Gallus gallus Uncharacterized protein (SLC25A11)

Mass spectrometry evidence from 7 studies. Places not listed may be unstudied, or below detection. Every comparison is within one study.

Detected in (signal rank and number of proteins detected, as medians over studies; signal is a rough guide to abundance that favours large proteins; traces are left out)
chondrogenic micromass culture  rank 650 of 5900 (1 study)
midbrain  rank 1000 of 5800 (1 study)
breast muscle  rank 550 of 1300 (1 study)
bursa of Fabricius (Gallus gallus with Reticuloendotheliosis virus)  rank 1400 of 5600 (1 study)
DT40 cells  rank 2900 of 6100 (1 study)

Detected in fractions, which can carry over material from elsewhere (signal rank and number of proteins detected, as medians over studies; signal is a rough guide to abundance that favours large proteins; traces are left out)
pectoralis major muscle, sarcoplasmic reticulum  rank 77 of 1700 (1 study)

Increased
day 6 vs day 1 of chondrogenic culture, in chondrogenic micromass cultures from chicken embryonic limb bud chondroprogenitor cells: 1.9x (n=3)

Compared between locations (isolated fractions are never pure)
migrasomes (trypsin) vs cell body, in Gallus gallus embryo cells: 1.5x higher (n=2)